== CCDC80, Coiled-coil domain containing 80, Macaca mulatta ==

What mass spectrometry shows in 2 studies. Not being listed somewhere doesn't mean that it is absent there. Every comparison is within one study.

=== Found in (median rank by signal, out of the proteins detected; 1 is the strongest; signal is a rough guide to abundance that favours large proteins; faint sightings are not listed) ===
- aortic arch	#3400 of 4800 (1 study)

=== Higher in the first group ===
- elderly (23-27 years) vs juvenile (3 years) — aortic arch of female rhesus macaques — 3.7× (n=4)
- elderly (23-27 years) vs young adult (7-8 years) — aortic arch of female rhesus macaques — 3.9× (n=4)

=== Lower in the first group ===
- gestation day 110 vs day 85 — albumin-depleted amniotic fluid from pregnant rhesus macaques — 1.5× (n=7)
- gestation day 135 vs day 85 — albumin-depleted amniotic fluid from pregnant rhesus macaques — 1.7× (n=7)